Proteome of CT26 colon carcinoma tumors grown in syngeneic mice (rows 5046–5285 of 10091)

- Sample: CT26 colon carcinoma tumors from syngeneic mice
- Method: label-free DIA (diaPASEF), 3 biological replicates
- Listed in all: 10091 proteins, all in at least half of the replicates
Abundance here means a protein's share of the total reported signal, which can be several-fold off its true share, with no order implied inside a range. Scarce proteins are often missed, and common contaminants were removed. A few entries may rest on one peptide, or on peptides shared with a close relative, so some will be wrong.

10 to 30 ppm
- Abhd11, sn-1-specific diacylglycerol lipase ABHD11
- Acbd6, Acyl-CoA-binding domain-containing protein 6
- Adck1, AarF domain-containing protein kinase 1
- Adck5, Uncharacterized aarF domain-containing protein kinase 5
- Afap1, Actin filament-associated protein 1
- Agap1, Arf-GAP with GTPase, ANK repeat and PH domain-containing protein 1
- Agrn, Agrin
- Agt, Angiotensinogen
- Akap9, A-kinase anchor protein 9
- Anapc2, Anaphase-promoting complex subunit 2
- Arhgap5, Rho GTPase-activating protein 5
- Arid2, AT-rich interactive domain-containing protein 2
- Armh3, Armadillo-like helical domain-containing protein 3
- Ascc2, Activating signal cointegrator 1 complex subunit 2
- Atf7, Cyclic AMP-dependent transcription factor ATF-7
- Atn1, Atrophin-1
- Atraid, All-trans retinoic acid-induced differentiation factor
- Atrn, Attractin
- B3galt6, Beta-1,3-galactosyltransferase 6
- Baz1a, Bromodomain adjacent to zinc finger domain protein 1A
- Baz2a, Bromodomain adjacent to zinc finger domain protein 2A
- Bcar1, Breast cancer anti-estrogen resistance protein 1
- Bcas3, BCAS3 microtubule associated cell migration factor
- Becn1, Beclin-1
- Bet1l, BET1-like protein
- Bri3, Membrane protein BRI3
- C2cd5, C2 domain-containing protein 5
- Casp12, Caspase-12
- Casz1, Zinc finger protein castor homolog 1
- Ccdc97, Coiled-coil domain-containing protein 97
- Ccnb1, G2/mitotic-specific cyclin-B1
- Ccnt1, Cyclin-T1
- Cd72, B-cell differentiation antigen CD72
- Cdc26, Anaphase-promoting complex subunit CDC26
- Cdc42ep1, Cdc42 effector protein 1
- Cdh4, Cadherin-4
- Cep131, Centrosomal protein of 131 kDa
- Chpt1, Cholinephosphotransferase 1
- Ciao2b, Cytosolic iron-sulfur assembly component 2B
- Ckm, Creatine kinase M-type
- Cnep1r1, Nuclear envelope phosphatase-regulatory subunit 1
- Cog8, Conserved oligomeric Golgi complex subunit 8
- Col3a1, Collagen alpha-1(III) chain
- Cox14, Cytochrome c oxidase assembly protein COX14
- Cyb561a3, Lysosomal membrane ascorbate-dependent ferrireductase CYB561A3
- Daam1, Disheveled-associated activator of morphogenesis 1
- Dbn1, Drebrin
- Dcun1d5, DCN1-like protein 5
- Derl3, Derlin-3
- Dgke, Diacylglycerol kinase epsilon
- Dhx33, ATP-dependent RNA helicase DHX33
- Dido1, Death-inducer obliterator 1
- Dnajc25, DnaJ homolog subfamily C member 25
- Dock5, Dedicator of cytokinesis protein 5
- Dram2, DNA damage-regulated autophagy modulator protein 2
- DSCC1, Sister chromatid cohesion protein DCC1
- Dym, Dymeclin
- Edem3, ER degradation-enhancing alpha-mannosidase-like protein 3
- Ei24, Etoposide-induced protein 2.4
- Emb, Embigin
- Emp1, Epithelial membrane protein 1
- Enpp5, Ectonucleotide pyrophosphatase/phosphodiesterase family member 5
- Enpp7, Ectonucleotide pyrophosphatase/phosphodiesterase family member 7
- Ephb4, Ephrin type-B receptor 4
- Ezh2, Histone-lysine N-methyltransferase EZH2
- F11r, Junctional adhesion molecule A
- Fads2, Acyl-CoA 6-desaturase
- Fam76b, Protein FAM76B
- Fastkd5, FAST kinase domain-containing protein 5, mitochondrial
- Fermt1, Fermitin family homolog 1
- Fez2, Fasciculation and elongation protein zeta-2
- Fggy, FGGY carbohydrate kinase domain-containing protein
- Fkrp, Ribitol 5-phosphate transferase FKRP
- Fosl2, Fos-related antigen 2
- Foxp1, Forkhead box protein P1
- Fut11, GDP-fucose protein O-fucosyltransferase 4
- Gabarap, Gamma-aminobutyric acid receptor-associated protein
- Gbp5, Guanylate-binding protein 5
- Gch1, GTP cyclohydrolase 1
- Gfm2, Ribosome-releasing factor 2, mitochondrial
- Glt8d1, Glycosyltransferase 8 domain-containing protein 1
- Gmeb2, Glucocorticoid modulatory element-binding protein 2
- Gna14, Guanine nucleotide-binding protein subunit alpha-14
- Gnb4, Guanine nucleotide-binding protein subunit beta-4
- Golm1, Golgi membrane protein 1
- Golm2, Protein GOLM2
- Gorasp1, Golgi reassembly-stacking protein 1
- Gpam, Glycerol-3-phosphate acyltransferase 1, mitochondrial
- Gpat3, Glycerol-3-phosphate acyltransferase 3
- Gpatch11, G patch domain-containing protein 11
- Gpr108, Protein GPR108
- Grn, Progranulin
- Gtf2a2, Transcription initiation factor IIA subunit 2
- Gtf2ird2, General transcription factor II-I repeat domain-containing protein 2
- Gxylt1, Glucoside xylosyltransferase 1
- Haus3, HAUS augmin-like complex subunit 3
- Helz, Probable helicase with zinc finger domain
- Hmga1, High mobility group protein HMG-I/HMG-Y
- Hmgb3, High mobility group protein B3
- Ido1, Indoleamine 2,3-dioxygenase 1
- Ifi205a, Interferon-activable protein 205-A
- Inpp5k, Inositol polyphosphate 5-phosphatase K
- Isca1, Iron-sulfur cluster assembly 1 homolog, mitochondrial
- Isg20l2, Interferon-stimulated 20 kDa exonuclease-like 2
- Islr, Immunoglobulin superfamily containing leucine-rich repeat protein
- Jpt2, Jupiter microtubule associated homolog 2
- Klc2, Kinesin light chain 2
- Krt18, Keratin, type I cytoskeletal 18
- Lamb2, Laminin subunit beta-2
- Lcp2, Lymphocyte cytosolic protein 2
- Lilrb4a, Leukocyte immunoglobulin-like receptor subfamily B member 4A
- Lmbrd2, G-protein coupled receptor-associated protein LMBRD2
- Lrrc7, Leucine-rich repeat-containing protein 7
- Ltv1, Protein LTV1 homolog
- Marcksl1, MARCKS-related protein
- Med18, Mediator of RNA polymerase II transcription subunit 18
- Men1, Menin
- Mettl14, N(6)-adenosine-methyltransferase non-catalytic subunit METTL14
- Mettl3, N(6)-adenosine-methyltransferase catalytic subunit METTL3
- Micos13, MICOS complex subunit MIC13
- Minpp1, Multiple inositol polyphosphate phosphatase 1
- Mrpl42, Large ribosomal subunit protein mL42
- Mrpl57, Large ribosomal subunit protein mL63
- Mtcl2, Microtubule cross-linking factor 2
- Mtif3, Translation initiation factor IF-3, mitochondrial
- Mtmr12, Myotubularin-related protein 12
- Mtres1, Mitochondrial transcription rescue factor 1
- Nat2, Arylamine N-acetyltransferase 2
- Ncbp3, Nuclear cap-binding protein subunit 3
- Ncdn, Neurochondrin
- Nck2, Cytoplasmic protein NCK2
- Ndst1, Bifunctional heparan sulfate N-deacetylase/N-sulfotransferase 1
- Nt5dc1, 5'-nucleotidase domain-containing protein 1
- Ntan1, Protein N-terminal asparagine amidohydrolase
- Ocrl, Inositol polyphosphate 5-phosphatase OCRL
- Ovca2, Esterase OVCA2
- P06330, Ig heavy chain V region AC38 205.12
- P33monox, Putative monooxygenase p33MONOX
- Palm, Paralemmin-1
- Parp2, Poly [ADP-ribose] polymerase 2
- Pawr, PRKC apoptosis WT1 regulator protein
- Pcif1, mRNA (2'-O-methyladenosine-N(6)-)-methyltransferase
- Pcmtd2, Protein-L-isoaspartate O-methyltransferase domain-containing protein 2
- Pdpn, Podoplanin
- Phyh, Phytanoyl-CoA dioxygenase, peroxisomal
- Pi4kb, Phosphatidylinositol 4-kinase beta
- Pikfyve, 1-phosphatidylinositol 3-phosphate 5-kinase
- Pld1, Phospholipase D1
- Plekhf1, Pleckstrin homology domain-containing family F member 1
- Plet1, Placenta-expressed transcript 1 protein
- Plpp2, Phospholipid phosphatase 2
- Polr1d, DNA-directed RNA polymerases I and III subunit RPAC2
- Polr3f, DNA-directed RNA polymerase III subunit RPC6
- Ppp2r5b, Serine/threonine-protein phosphatase 2A 56 kDa regulatory subunit beta isoform
- Ppp6r2, Serine/threonine-protein phosphatase 6 regulatory subunit 2
- Proz, Vitamin K-dependent protein Z
- Psme3ip1, PSME3-interacting protein
- Ptcd2, Pentatricopeptide repeat-containing protein 2, mitochondrial
- Q8C5K5, Uncharacterized protein CXorf38 homolog
- Rad1, Cell cycle checkpoint protein RAD1
- Rbck1, RanBP-type and C3HC4-type zinc finger-containing protein 1
- Rce1, CAAX prenyl protease 2
- Rdh13, Retinol dehydrogenase 13
- Rgs12, Regulator of G-protein signaling 12
- Rhag, Ammonium transporter Rh type A
- Rhob, Rho-related GTP-binding protein RhoB
- Rif1, Telomere-associated protein RIF1
- Rps6kb1, Ribosomal protein S6 kinase beta-1
- Rpusd4, Pseudouridylate synthase RPUSD4, mitochondrial
- Rsrp1, Arginine/serine-rich protein 1
- Rufy3, Protein RUFY3
- Sacs, Sacsin
- Sap30, Histone deacetylase complex subunit SAP30
- Sar1a, Small COPII coat GTPase SAR1A
- Sdf4, 45 kDa calcium-binding protein
- Serpina1e, Alpha-1-antitrypsin 1-5
- Shfl, Shiftless antiviral inhibitor of ribosomal frameshifting protein homolog
- Sipa1l1, Signal-induced proliferation-associated 1-like protein 1
- Slc20a1, Sodium-dependent phosphate transporter 1
- Slc35c1, GDP-fucose transporter 1
- Slc38a10, Solute carrier family 38 member 10
- Slc49a4, Solute carrier family 49 member 4
- Slc5a3, Sodium/myo-inositol cotransporter
- Slc6a4, Sodium-dependent serotonin transporter
- Slit3, Slit homolog 3 protein
- Smarcad1, SWI/SNF-related matrix-associated actin-dependent regulator of chromatin subfamily A containing DEAD/H box 1
- Smarcd3, SWI/SNF-related matrix-associated actin-dependent regulator of chromatin subfamily D member 3
- Smg1, Serine/threonine-protein kinase SMG1
- Smg9, Nonsense-mediated mRNA decay factor SMG9
- Smim12, Small integral membrane protein 12
- Smim8, Small integral membrane protein 8
- Snx13, Sorting nexin-13
- Snx18, Sorting nexin-18
- Snx8, Sorting nexin-8
- Srgap1, SLIT-ROBO Rho GTPase-activating protein 1
- St3gal1, CMP-N-acetylneuraminate-beta-galactosamide-alpha-2,3-sialyltransferase 1
- Tada3, Transcriptional adapter 3
- Taf1, Transcription initiation factor TFIID subunit 1
- Taf5l, TAF5-like RNA polymerase II p300/CBP-associated factor-associated factor 65 kDa subunit 5L
- Tbc1d23, TBC1 domain family member 23
- Tbcc, Tubulin-specific chaperone C
- Tbck, TBC domain-containing protein kinase-like protein
- Tdrd7, Tudor domain-containing protein 7
- Ten1, CST complex subunit TEN1
- Thbs2, Thrombospondin-2
- Thsd7a, Thrombospondin type-1 domain-containing protein 7A
- Tigar, Fructose-2,6-bisphosphatase TIGAR
- Tma16, Translation machinery-associated protein 16
- Tmem177, Transmembrane protein 177
- Tmem259, Membralin
- Tprkb, EKC/KEOPS complex subunit Tprkb
- Tpsb2, Tryptase beta-2
- Trappc2, Trafficking protein particle complex subunit 2
- Trappc9, Trafficking protein particle complex subunit 9
- Trim32, E3 ubiquitin-protein ligase TRIM32
- Tspan14, Tetraspanin-14
- Ttc7b, Tetratricopeptide repeat protein 7B
- Tulp3, Tubby-related protein 3
- Ubl7, Ubiquitin-like protein 7
- Ubp1, Upstream-binding protein 1
- Uhrf2, E3 ubiquitin-protein ligase UHRF2
- Uqcc3, Ubiquinol-cytochrome-c reductase complex assembly factor 3
- Urgcp, Up-regulator of cell proliferation
- Uros, Uroporphyrinogen-III synthase
- Usp48, Ubiquitin carboxyl-terminal hydrolase 48
- Utp23, rRNA-processing protein UTP23 homolog
- Vezt, Vezatin
- Vps37b, Vacuolar protein sorting-associated protein 37B
- Vps72, Vacuolar protein sorting-associated protein 72 homolog
- Wac, WW domain-containing adapter protein with coiled-coil
- Wdr20, WD repeat-containing protein 20
- Wdr7, WD repeat-containing protein 7
- Wdr89, WD repeat-containing protein 89
- Wnt10a, Protein Wnt-10a
- Xpo6, Exportin-6
- Ydjc, Carbohydrate deacetylase
- Yipf6, Protein YIPF6
- Ythdf2, YTH domain-containing family protein 2
- Zdhhc17, Palmitoyltransferase ZDHHC17
- Zmiz1, Zinc finger MIZ domain-containing protein 1